**Polar metabolites in Prochlorococcus MED4 cultures 24 h after high-dose P-SSP7 infection versus uninfected cultures**

Non-axenic Prochlorococcus MED4 cultures were inoculated with the T7-like cyanophage P-SSP7 at about 0.7 phage per host cell and compared with uninfected cultures 24 h later. Cells were collected on filters and polar metabolites were measured by HILIC LC-MS in negative mode. Prochlorococcus stores sucrose as an osmolyte and carbon reserve, and a lytic phage draws on host carbon, energy and nucleotides to build new virions.

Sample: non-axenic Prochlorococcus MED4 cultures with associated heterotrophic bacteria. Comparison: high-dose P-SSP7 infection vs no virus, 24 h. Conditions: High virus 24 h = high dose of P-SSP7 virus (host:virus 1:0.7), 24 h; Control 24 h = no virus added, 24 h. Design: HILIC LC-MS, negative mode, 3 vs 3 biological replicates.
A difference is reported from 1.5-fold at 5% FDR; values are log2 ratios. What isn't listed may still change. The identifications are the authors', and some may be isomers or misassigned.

Of 14 compounds tested, none was higher and 4 lower in “High virus 24 h” than in “Control 24 h”.

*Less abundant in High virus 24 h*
* Sucrose | -3.2, 3/3 agree, q=0.004
* AMP | -2.8, 3/3 agree, q=0.04
* UDP-N-acetylglucosamine | -1.6, 3/3 agree, q=0.03

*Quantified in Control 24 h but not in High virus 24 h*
* Succinic acid | 3/3 replicates

Sucrose, AMP and UDP-N-acetylglucosamine are all lower in infected cultures, and succinic acid was not detected in them. This fits the drawdown of host carbon and nucleotide stores during phage replication. The cultures contain heterotrophic bacteria, so part of the shift may reflect the loss of lysed Prochlorococcus cells relative to their companions.